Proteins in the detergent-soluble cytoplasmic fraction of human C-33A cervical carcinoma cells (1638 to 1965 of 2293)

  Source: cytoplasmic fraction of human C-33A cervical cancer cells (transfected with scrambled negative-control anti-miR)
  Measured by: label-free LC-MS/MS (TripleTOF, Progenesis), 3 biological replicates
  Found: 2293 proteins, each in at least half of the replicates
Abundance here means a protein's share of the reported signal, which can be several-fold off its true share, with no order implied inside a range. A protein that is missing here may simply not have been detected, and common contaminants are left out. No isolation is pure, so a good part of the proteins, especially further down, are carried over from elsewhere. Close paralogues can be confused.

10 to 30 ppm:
AAGAB (Alpha- and gamma-adaptin-binding protein p34): usual location: cytoplasm and cytosol; ABHD10 (Palmitoyl-protein thioesterase ABHD10, mitochondrial): usual location: mitochondrion; ABHD11 (sn-1-specific diacylglycerol lipase ABHD11): usual location: mitochondrion; ABI2 (Abl interactor 2): usual location: cytoplasm and nucleus; ACAA1 (3-ketoacyl-CoA thiolase, peroxisomal): usual location: peroxisome; ACBD3 (Golgi resident protein GCP60): usual location: Golgi and mitochondrion; ACO1 (Cytoplasmic aconitate hydratase): usual location: cytoplasm and cytosol; ACP1 (Low molecular weight phosphotyrosine protein phosphatase): usual location: cytoplasm; AFG2A (ATPase family gene 2 protein homolog A): usual location: cytoplasm and mitochondrion; AFM (Afamin): usual location: secreted; AGK (Acylglycerol kinase, mitochondrial): usual location: mitochondrion; AKT2 (RAC-beta serine/threonine-protein kinase): usual location: cytoplasm and nucleus; AMPD2 (AMP deaminase 2); ANAPC7 (Anaphase-promoting complex subunit 7): usual location: cytoplasm and cytoskeleton; ANLN (Anillin): usual location: nucleus and cytoplasm; ANO6 (Anoctamin-6): usual location: cell membrane; ANXA11 (Annexin A11): usual location: cytoplasm and melanosome; ARF6/TRIM23 (ADP-ribosylation factor 6): usual location: cytoplasm and cytosol; ARHGAP1 (Rho GTPase-activating protein 1): usual location: cytoplasm; ARL6IP1 (ADP-ribosylation factor-like protein 6-interacting protein 1): usual location: endomembrane system and endoplasmic reticulum; ARL8B (ADP-ribosylation factor-like protein 8B): usual location: late endosome membrane and lysosome; ARPC1A (Actin-related protein 2/3 complex subunit 1A): usual location: cytoplasm and cytoskeleton; ASCC3 (Activating signal cointegrator 1 complex subunit 3): usual location: nucleus and cytoplasm; ASRGL1 (Isoaspartyl peptidase/L-asparaginase): usual location: cytoplasm; ATP2B1 (Plasma membrane calcium-transporting ATPase 1): usual location: cell membrane and basolateral cell membrane; ATP5MG (ATP synthase F(0) complex subunit g, mitochondrial): usual location: mitochondrion; ATP6V0D1 (V-type proton ATPase subunit d 1): usual location: membrane and lysosome.
ATP6V1C1 (V-type proton ATPase subunit C 1): usual location: cytoplasmic vesicle and secretory vesicle; ATXN2 (Ataxin-2): usual location: cytoplasm; BCLAF1 (Bcl-2-associated transcription factor 1): usual location: cytoplasm and nucleus; BOD1L1 (Biorientation of chromosomes in cell division protein 1-like 1): usual location: chromosome; BRI3BP (BRI3-binding protein): usual location: mitochondrion; BUB1B (Mitotic checkpoint serine/threonine-protein kinase BUB1 beta): usual location: cytoplasm and nucleus; BYSL (Bystin): usual location: cytoplasm and nucleus; C11orf54 (Ester hydrolase C11orf54): usual location: nucleus and cytoplasm; C9orf43 (Uncharacterized protein C9orf43); CASP3 (Caspase-3): usual location: cytoplasm; CBX1 (Chromobox protein homolog 1): usual location: nucleus; CCDC6 (Coiled-coil domain-containing protein 6): usual location: cytoplasm and cytoskeleton; CCNB1 (G2/mitotic-specific cyclin-B1): usual location: cytoplasm and nucleus; CCS (Copper chaperone for superoxide dismutase): usual location: cytoplasm; CD2AP (CD2-associated protein): usual location: cytoplasm and cytoskeleton; CDC34/UBE2R2 (Ubiquitin-conjugating enzyme E2 R1): usual location: cytoplasm and nucleus; CDC42BPB (Serine/threonine-protein kinase MRCK beta): usual location: cytoplasm and cell membrane; CDK11B/CDK11A (Cyclin-dependent kinase 11B): usual location: cytoplasm and nucleus; CDK7 (Cyclin-dependent kinase 7): usual location: nucleus and cytoplasm; CDY2A (Testis-specific chromodomain protein Y 2): usual location: nucleus; CEP152 (Centrosomal protein of 152 kDa): usual location: cytoplasm and cytoskeleton; CERS2 (Ceramide synthase 2): usual location: endoplasmic reticulum; CFAP20 (Cilia- and flagella-associated protein 20): usual location: nucleus and cytoplasm; CLASP1 (CLIP-associating protein 1): usual location: cytoplasm and cytoskeleton; CLPB (Mitochondrial disaggregase): usual location: mitochondrion; CLPTM1L (Lipid scramblase CLPTM1L): usual location: endoplasmic reticulum; CNOT7 (CCR4-NOT transcription complex subunit 7): usual location: nucleus and cytoplasm.
COPS8 (COP9 signalosome complex subunit 8): usual location: cytoplasm and nucleus; CPSF7 (Cleavage and polyadenylation specificity factor subunit 7): usual location: nucleus and cytoplasm; CRNKL1 (Crooked neck-like protein 1): usual location: nucleus; CSTF1 (Cleavage stimulation factor subunit 1): usual location: nucleus; CTNNBL1 (Beta-catenin-like protein 1): usual location: nucleus and cytoplasm; CUL4A (Cullin-4A); CUL4B (Cullin-4B): usual location: cytoplasm and nucleus; CWC27 (Spliceosome-associated protein CWC27 homolog): usual location: nucleus; DCUN1D1 (DCN1-like protein 1): usual location: nucleus and cytoplasm; DCUN1D5 (DCN1-like protein 5): usual location: nucleus and cytoplasm; DDAH1 (N(G),N(G)-dimethylarginine dimethylaminohydrolase 1); DDX18 (ATP-dependent RNA helicase DDX18): usual location: nucleus and nucleolus; DDX19A (ATP-dependent RNA helicase DDX19A): usual location: cytoplasm and nucleus; DDX39A (ATP-dependent RNA helicase DDX39A): usual location: nucleus and cytoplasm; DHFR/DHFR2 (Dihydrofolate reductase): usual location: mitochondrion and cytoplasm; DNAH11 (Dynein axonemal heavy chain 11): usual location: cytoplasm and cytoskeleton; DNAJB11 (DnaJ homolog subfamily B member 11): usual location: endoplasmic reticulum; DNAJB4 (DnaJ homolog subfamily B member 4): usual location: cytoplasm and cell membrane; DNHD1 (Dynein heavy chain domain-containing protein 1): usual location: cell projection and cilium; DRG2/ARL4A (Developmentally-regulated GTP-binding protein 2): usual location: nucleus and cytoplasm; ECT2 (Protein ECT2): usual location: nucleus and cytoplasm; EDF1 (Endothelial differentiation-related factor 1): usual location: cytoplasm and nucleus; EEF2K (Eukaryotic elongation factor 2 kinase); EFL1 (Elongation factor-like GTPase 1); EIF4G3 (Eukaryotic translation initiation factor 4 gamma 3); ELOA (Elongin-A): usual location: nucleus; ELP3 (Elongator complex protein 3): usual location: cytoplasm and nucleus.
EMC7 (Endoplasmic reticulum membrane protein complex subunit 7): usual location: endoplasmic reticulum; ENDOG (Endonuclease G, mitochondrial): usual location: mitochondrion; ENO2 (Gamma-enolase): usual location: cytoplasm and cell membrane; ERCC6L (DNA excision repair protein ERCC-6-like): usual location: chromosome and centromere; ERH (Enhancer of rudimentary homolog): usual location: nucleus; ERI3 (ERI1 exoribonuclease 3); EXOC7 (Exocyst complex component 7): usual location: cytoplasm and cytosol; FAM50A (Protein FAM50A): usual location: nucleus; FAM98A (Protein FAM98A); FANCI (Fanconi anemia group I protein): usual location: nucleus and cytoplasm; FBXO22 (F-box only protein 22): usual location: cytoplasm and nucleus; FBXO44 (F-box only protein 44); FKBP2 (Peptidyl-prolyl cis-trans isomerase FKBP2): usual location: endoplasmic reticulum; FN3K (Fructosamine-3-kinase); FUBP3 (Far upstream element-binding protein 3): usual location: nucleus; FXR2 (RNA-binding protein FXR2): usual location: cytoplasm and cytoplasmic ribonucleoprotein granule; GABARAPL2/GABARAPL1 (Gamma-aminobutyric acid receptor-associated protein-like 2): usual location: cytoplasmic vesicle and autophagosome; GAPVD1 (GTPase-activating protein and VPS9 domain-containing protein 1): usual location: membrane and endosome; GATD1 (Glutamine amidotransferase-like class 1 domain-containing protein 1): usual location: secreted and early endosome; GBF1 (Golgi-specific brefeldin A-resistance guanine nucleotide exchange factor 1): usual location: Golgi and endoplasmic reticulum; GCLM (Glutamate--cysteine ligase regulatory subunit); GGH (Gamma-glutamyl hydrolase): usual location: secreted and extracellular space; GID8 (Glucose-induced degradation protein 8 homolog): usual location: cytoplasm and nucleus; GLE1 (mRNA export factor GLE1): usual location: nucleus and cytoplasm; GNA13 (Guanine nucleotide-binding protein subunit alpha-13): usual location: cell membrane and melanosome; GPD1L (Glycerol-3-phosphate dehydrogenase 1-like protein): usual location: cytoplasm; GPKOW (G-patch domain and KOW motifs-containing protein): usual location: nucleus.
GSK3B (Glycogen synthase kinase-3 beta): usual location: cytoplasm and nucleus; GTF2F1 (General transcription factor IIF subunit 1): usual location: nucleus; GTF3C3 (General transcription factor 3C polypeptide 3): usual location: nucleus; GTF3C4 (General transcription factor 3C polypeptide 4): usual location: nucleus; GTF3C5 (General transcription factor 3C polypeptide 5): usual location: nucleus; GTPBP4 (GTP-binding protein 4): usual location: nucleus and nucleolus; H1-10 (Histone H1.10): usual location: nucleus and chromosome; H3C1 (Histone H3.1): usual location: nucleus and chromosome; HAGH (Hydroxyacylglutathione hydrolase, mitochondrial): usual location: mitochondrion and cytoplasm; HEATR3/CYP2C9 (HEAT repeat-containing protein 3); HELLS (Lymphoid-specific helicase): usual location: nucleus; HEXA (Beta-hexosaminidase subunit alpha): usual location: lysosome; HIBCH (3-hydroxyisobutyryl-CoA hydrolase, mitochondrial): usual location: mitochondrion; HMGCL (Hydroxymethylglutaryl-CoA lyase, mitochondrial): usual location: mitochondrion and peroxisome; HNRNPLL (Heterogeneous nuclear ribonucleoprotein L-like); HOXA10 (Homeobox protein Hox-A10): usual location: nucleus; HS1BP3 (HCLS1-binding protein 3); HSD17B11 (Estradiol 17-beta-dehydrogenase 11): usual location: endoplasmic reticulum and lipid droplet; HSD3B1/ANKRD22 (3 beta-hydroxysteroid dehydrogenase/Delta 5-->4-isomerase type 1): usual location: endoplasmic reticulum and mitochondrion; HSP90AA4P (Putative heat shock protein HSP 90-alpha A4): usual location: cytoplasm; HSP90AB3P (Putative heat shock protein HSP 90-beta-3): usual location: cytoplasm; HTATSF1 (17S U2 SnRNP complex component HTATSF1): usual location: nucleus and chromosome; IFT25 (Intraflagellar transport protein 25 homolog): usual location: cell projection and cilium; IGF2R (Cation-independent mannose-6-phosphate receptor): usual location: Golgi and endosome membrane; IKBKB (Inhibitor of nuclear factor kappa-B kinase subunit beta): usual location: cytoplasm and nucleus; IMPDH1 (Inosine-5'-monophosphate dehydrogenase 1): usual location: cytoplasm and nucleus; INA (Alpha-internexin).
INTS3 (Integrator complex subunit 3): usual location: nucleus and cytoplasm; IPO8 (Importin-8): usual location: cytoplasm and nucleus; IQGAP3 (Ras GTPase-activating-like protein IQGAP3); ITGAV (Integrin alpha-V): usual location: cell membrane and cell junction; KCTD5 (BTB/POZ domain-containing protein KCTD5): usual location: cytoplasm and cytosol; KDM3B (Lysine-specific demethylase 3B): usual location: nucleus; KIAA2012 (Uncharacterized protein KIAA2012); KIF15 (Kinesin-like protein KIF15): usual location: cytoplasm and cytoskeleton; KIF2A (Kinesin-like protein KIF2A): usual location: cytoplasm and cytoskeleton; KPNA3 (Importin subunit alpha-4): usual location: cytoplasm and nucleus; LGALSL (Galectin-related protein); LIMA1 (LIM domain and actin-binding protein 1): usual location: cytoplasm and cell junction; LMNB1 (Lamin-B1): usual location: nucleus; LRRC71 (Leucine-rich repeat-containing protein 71); LSM14A (Protein LSM14 homolog A): usual location: cytoplasm and p-body; LSM7 (U6 snRNA-associated Sm-like protein LSm7): usual location: nucleus; LUC7L3 (Luc7-like protein 3): usual location: nucleus; LYPLA1 (Acyl-protein thioesterase 1): usual location: cytoplasm and cell membrane; MACF1/HEATR5A (Microtubule-actin cross-linking factor 1, isoforms 1/2/3/4/5): usual location: cytoplasm and cytoskeleton; MACROD1 (ADP-ribose glycohydrolase MACROD1): usual location: nucleus; MAP2K3/MAP2K6 (Dual specificity mitogen-activated protein kinase kinase 3); MAPK14 (Mitogen-activated protein kinase 14): usual location: cytoplasm and nucleus; MAPRE2 (Microtubule-associated protein RP/EB family member 2): usual location: cytoplasm and cytoskeleton; MAPT (Microtubule-associated protein tau): usual location: cytoplasm and cytosol; MDN1 (Midasin): usual location: nucleus and nucleolus; MED15 (Mediator of RNA polymerase II transcription subunit 15): usual location: cytoplasm and nucleus; MED24 (Mediator of RNA polymerase II transcription subunit 24): usual location: nucleus.
MEMO1 (Protein MEMO1); METTL3 (N(6)-adenosine-methyltransferase catalytic subunit METTL3): usual location: nucleus and cytoplasm; MORF4L1 (Mortality factor 4-like protein 1): usual location: nucleus; MPDU1 (Mannose-P-dolichol utilization defect 1 protein): usual location: membrane; MPRIP (Myosin phosphatase Rho-interacting protein): usual location: cytoplasm and cytoskeleton; MRI1 (Methylthioribose-1-phosphate isomerase): usual location: nucleus and cytoplasm; MRPL16 (Large ribosomal subunit protein uL16m): usual location: mitochondrion; MRPL21 (Large ribosomal subunit protein bL21m): usual location: mitochondrion; MRPL37 (Large ribosomal subunit protein mL37): usual location: mitochondrion; MRPL38 (Large ribosomal subunit protein mL38): usual location: mitochondrion; MRPL4 (Large ribosomal subunit protein uL4m): usual location: mitochondrion; MRPL49 (Large ribosomal subunit protein mL49): usual location: mitochondrion; MRPL9 (Large ribosomal subunit protein bL9m): usual location: mitochondrion; MRPS2 (Small ribosomal subunit protein uS2m): usual location: mitochondrion; MRPS22 (Small ribosomal subunit protein mS22): usual location: mitochondrion; MRPS30 (Large ribosomal subunit protein mL65): usual location: mitochondrion; MRPS34 (Small ribosomal subunit protein mS34): usual location: mitochondrion; MRPS7 (Small ribosomal subunit protein uS7m): usual location: mitochondrion; MTA1/MTA3 (Metastasis-associated protein MTA1): usual location: nucleus and cytoplasm; MTA2 (Metastasis-associated protein MTA2): usual location: nucleus; MTX1 (Metaxin-1): usual location: membrane and mitochondrion; MYG1 (MYG1 exonuclease): usual location: nucleus and nucleoplasm; NACC1 (Nucleus accumbens-associated protein 1): usual location: nucleus and cytoplasm; NARS2 (Asparaginyl-tRNA synthetase): usual location: mitochondrion; NCOA5 (Nuclear receptor coactivator 5): usual location: nucleus; NDUFAF7 (Protein arginine methyltransferase NDUFAF7, mitochondrial): usual location: mitochondrion; NDUFB5 (NADH dehydrogenase [ubiquinone] 1 beta subcomplex subunit 5, mitochondrial): usual location: mitochondrion.
NDUFB9 (NADH dehydrogenase [ubiquinone] 1 beta subcomplex subunit 9): usual location: mitochondrion; NDUFS7 (NADH dehydrogenase [ubiquinone] iron-sulfur protein 7, mitochondrial): usual location: mitochondrion; NDUFS8 (NADH dehydrogenase [ubiquinone] iron-sulfur protein 8, mitochondrial): usual location: mitochondrion; NDUFV2 (NADH dehydrogenase [ubiquinone] flavoprotein 2, mitochondrial): usual location: mitochondrion; NEBL (Nebulette): usual location: cytoplasm; NELFB (Negative elongation factor B): usual location: nucleus; NIPBL (Nipped-B-like protein): usual location: nucleus and chromosome; NIT1 (Deaminated glutathione amidase): usual location: mitochondrion and cytoplasm; NMD3 (60S ribosomal export protein NMD3): usual location: cytoplasm and nucleus; NMRAL1 (NmrA-like family domain-containing protein 1): usual location: cytoplasm and perinuclear region; NOP58 (Nucleolar protein 58): usual location: nucleus and nucleolus; NPC2 (NPC intracellular cholesterol transporter 2): usual location: secreted and endoplasmic reticulum; NT5DC2 (5'-nucleotidase domain-containing protein 2): usual location: cytoplasm; NUCB1 (Nucleobindin-1): usual location: Golgi and cytoplasm; NUDT3 (Diphosphoinositol polyphosphate phosphohydrolase 1): usual location: cytoplasm and nucleus; NUP214 (Nuclear pore complex protein Nup214): usual location: nucleus and nuclear pore complex; NUP50 (Nuclear pore complex protein Nup50): usual location: nucleus and nuclear pore complex; ORC2 (Origin recognition complex subunit 2): usual location: nucleus; OSBPL8 (Oxysterol-binding protein-related protein 8): usual location: endoplasmic reticulum and nucleus; OTUD6B (Deubiquitinase OTUD6B); OXSR1/STK39 (Serine/threonine-protein kinase OSR1): usual location: cytoplasm; P3H1 (Prolyl 3-hydroxylase 1): usual location: endoplasmic reticulum and secreted; PAAF1 (Proteasomal ATPase-associated factor 1); PAF1 (RNA polymerase II-associated factor 1 homolog): usual location: nucleus; PANK4 (4'-phosphopantetheine phosphatase): usual location: cytoplasm; PATL1 (Protein PAT1 homolog 1): usual location: cytoplasm and p-body; PCBP2 (Poly(rC)-binding protein 2): usual location: nucleus and cytoplasm.
PDCD10 (Programmed cell death protein 10): usual location: cytoplasm and Golgi; PDCD2L (Programmed cell death protein 2-like); PDE12 (2',5'-phosphodiesterase 12): usual location: mitochondrion; PDHA2 (Pyruvate dehydrogenase E1 component subunit alpha, testis-specific form, mitochondrial): usual location: mitochondrion; PEF1 (Peflin): usual location: cytoplasm and endoplasmic reticulum; PELP1 (Proline-, glutamic acid- and leucine-rich protein 1): usual location: nucleus and nucleolus; PFDN5 (Prefoldin subunit 5): usual location: nucleus and cytoplasm; PFKM (ATP-dependent 6-phosphofructokinase, muscle type): usual location: cytoplasm; PGM3 (Phosphoacetylglucosamine mutase); PHAX (Phosphorylated adapter RNA export protein): usual location: nucleus and nucleoplasm; PICALM (Phosphatidylinositol-binding clathrin assembly protein): usual location: cell membrane and membrane; PIH1D1 (PIH1 domain-containing protein 1): usual location: nucleus; PIN1 (Peptidyl-prolyl cis-trans isomerase NIMA-interacting 1): usual location: nucleus and cytoplasm; PIN4 (Peptidyl-prolyl cis-trans isomerase NIMA-interacting 4): usual location: nucleus and nucleolus; PLS1 (Plastin-1): usual location: cytoplasm and cell projection; PMVK (Phosphomevalonate kinase): usual location: cytoplasm and cytosol; PNKP (Bifunctional polynucleotide phosphatase/kinase): usual location: nucleus and chromosome; POLA2 (DNA polymerase alpha subunit B): usual location: nucleus; PPCS (Phosphopantothenate--cysteine ligase); PPP2R5C (Serine/threonine-protein phosphatase 2A 56 kDa regulatory subunit gamma isoform): usual location: nucleus and chromosome; PPP3CB/PPP3CA (Serine/threonine-protein phosphatase 2B catalytic subunit beta isoform): usual location: cytoplasm; PREB (Guanine nucleotide-exchange factor SEC12): usual location: endoplasmic reticulum and nucleus; PREPL (Prolyl endopeptidase-like): usual location: cytoplasm and cytosol; PRIM2 (DNA primase large subunit); PRKAB1/PRKAB2 (5'-AMP-activated protein kinase subunit beta-1); PRKAG1 (5'-AMP-activated protein kinase subunit gamma-1); PRKAR2B (cAMP-dependent protein kinase type II-beta regulatory subunit): usual location: cytoplasm and cell membrane.
PRKRA/TARBP2 (Interferon-inducible double-stranded RNA-dependent protein kinase activator A): usual location: cytoplasm and perinuclear region; PRRC1 (Protein PRRC1): usual location: Golgi and cytoplasm; PSMD9 (26S proteasome non-ATPase regulatory subunit 9); PSMG2 (Proteasome assembly chaperone 2): usual location: nucleus; PTK7 (Inactive tyrosine-protein kinase 7): usual location: membrane and cell junction; PUDP (Pseudouridine-5'-phosphatase); PUS1 (Pseudouridylate synthase 1 homolog): usual location: mitochondrion and nucleus; QDPR (Dihydropteridine reductase); RAB23 (Ras-related protein Rab-23): usual location: cell membrane and cytoplasm; RABL6 (Rab-like protein 6): usual location: cytoplasm and nucleus; RAVER1 (Ribonucleoprotein PTB-binding 1); RBBP9 (Serine hydrolase RBBP9); RBM17 (Splicing factor 45): usual location: nucleus; RBM27 (RNA-binding protein 27): usual location: cytoplasm and nucleus; RDH13 (Retinol dehydrogenase 13): usual location: mitochondrion; RFC4 (Replication factor C subunit 4): usual location: nucleus; RHOT1 (Mitochondrial Rho GTPase 1): usual location: mitochondrion; RLF (Zinc finger protein Rlf): usual location: nucleus; RNF20 (E3 ubiquitin-protein ligase BRE1A): usual location: nucleus; RP1 (Oxygen-regulated protein 1): usual location: cytoplasm and cytoskeleton; SAMHD1 (Deoxynucleoside triphosphate triphosphohydrolase SAMHD1): usual location: nucleus and chromosome; SART1 (U4/U6.U5 tri-snRNP-associated protein 1): usual location: nucleus; SBF1 (Myotubularin-related protein 5): usual location: cytoplasm and perinuclear region; SCAF4/SCAF8 (SR-related and CTD-associated factor 4): usual location: nucleus; SCARB1 (Scavenger receptor class B member 1): usual location: cell membrane and membrane; SEC23IP (SEC23-interacting protein): usual location: cytoplasmic vesicle and copii-coated vesicle membrane; SEC24B (Protein transport protein Sec24B): usual location: cytoplasmic vesicle and copii-coated vesicle membrane.
SEMA3A (Semaphorin-3A): usual location: secreted; SF3B6 (Splicing factor 3B subunit 6): usual location: nucleus; SHTN1 (Shootin-1): usual location: perikaryon and cell projection; SIRT1 (NAD-dependent protein deacetylase sirtuin-1): usual location: nucleus and pml body; SLBP (Histone RNA hairpin-binding protein); SMAD4/RMDN1 (Mothers against decapentaplegic homolog 4): usual location: cytoplasm and nucleus; SMARCAD1 (SWI/SNF-related matrix-associated actin-dependent regulator of chromatin subfamily A containing DEAD/H box 1): usual location: nucleus and chromosome; SMG1 (Serine/threonine-protein kinase SMG1): usual location: nucleus and cytoplasm; SNRNP40 (U5 small nuclear ribonucleoprotein 40 kDa protein): usual location: nucleus; SNU13 (NHP2-like protein 1): usual location: nucleus and nucleolus; SNX17 (Sorting nexin-17): usual location: cytoplasm and early endosome; SNX5 (Sorting nexin-5): usual location: endosome and early endosome; SOAT1 (Sterol O-acyltransferase 1): usual location: endoplasmic reticulum; SPAG5 (Sperm-associated antigen 5): usual location: cytoplasm and cytoskeleton; SPAG9 (C-Jun-amino-terminal kinase-interacting protein 4): usual location: cytoplasm and perinuclear region; SPIRE1 (Protein spire homolog 1); SRC (Proto-oncogene tyrosine-protein kinase Src): usual location: cell membrane and mitochondrion; SRP54 (Signal recognition particle subunit SRP54): usual location: nucleus and cytoplasm; SRSF11 (Serine/arginine-rich splicing factor 11): usual location: nucleus; STAM2/STAM (Signal transducing adapter molecule 2): usual location: cytoplasm and early endosome membrane; STIM2 (Stromal interaction molecule 2): usual location: endoplasmic reticulum; SUPT5H (Transcription elongation factor SPT5): usual location: nucleus; TARS2 (Threonine--tRNA ligase, mitochondrial): usual location: mitochondrion; TBCC (Tubulin-specific chaperone C): usual location: cytoplasm; TCERG1/DENND4C (Transcription elongation regulator 1): usual location: nucleus; TFG (Protein TFG): usual location: endoplasmic reticulum; THOC5 (THO complex subunit 5): usual location: nucleus and cytoplasm.
THUMPD3 (tRNA (guanine(6)-N(2))-methyltransferase THUMP3): usual location: cytoplasm; THYN1 (Thymocyte nuclear protein 1): usual location: nucleus; TK1 (Thymidine kinase, cytosolic): usual location: cytoplasm; TLK1 (Serine/threonine-protein kinase tousled-like 1): usual location: nucleus; TMX1 (Thioredoxin-related transmembrane protein 1): usual location: endoplasmic reticulum and mitochondrion; TOR1AIP2 (Torsin-1A-interacting protein 2): usual location: endoplasmic reticulum and nucleus; TP53I3 (Quinone oxidoreductase PIG3); TP53RK (EKC/KEOPS complex subunit TP53RK): usual location: cytoplasm and nucleus; TPD52/MRPS28 (Tumor protein D52); TPM4 (Tropomyosin alpha-4 chain): usual location: cytoplasm and cytoskeleton; TST (Thiosulfate sulfurtransferase): usual location: mitochondrion; TTC27 (Tetratricopeptide repeat protein 27); TTF2 (Transcription termination factor 2): usual location: cytoplasm and nucleus; TTI1 (TELO2-interacting protein 1 homolog): usual location: cytoplasm; TUBB2B (Tubulin beta-2B chain): usual location: cytoplasm and cytoskeleton; TWF1 (Twinfilin-1): usual location: cytoplasm and cytoskeleton; TXLNG/TXLNGY (Gamma-taxilin): usual location: nucleus and cytoplasm; UBE2G1 (Ubiquitin-conjugating enzyme E2 G1); USP24 (Ubiquitin carboxyl-terminal hydrolase 24); VPS26B (Vacuolar protein sorting-associated protein 26B): usual location: cytoplasm and membrane; VPS35L (VPS35 endosomal protein-sorting factor-like): usual location: membrane and endosome; VRK1 (Serine/threonine-protein kinase VRK1): usual location: nucleus and cytoplasm; WASHC4 (WASH complex subunit 4): usual location: early endosome; WBP11 (WW domain-binding protein 11): usual location: nucleus and cytoplasm; WDFY1/TLR3 (WD repeat and FYVE domain-containing protein 1): usual location: early endosome; XIRP2 (Xin actin-binding repeat-containing protein 2): usual location: cell junction; XPOT (Exportin-T): usual location: nucleus and cytoplasm.
YKT6 (Synaptobrevin homolog YKT6): usual location: cytoplasm and cytosol; YTHDF2 (YTH domain-containing family protein 2): usual location: cytoplasm and cytosol; YTHDF3/YTHDF1 (YTH domain-containing family protein 3): usual location: cytoplasm and cytosol; ZNRD2 (Protein ZNRD2): usual location: cytoplasm.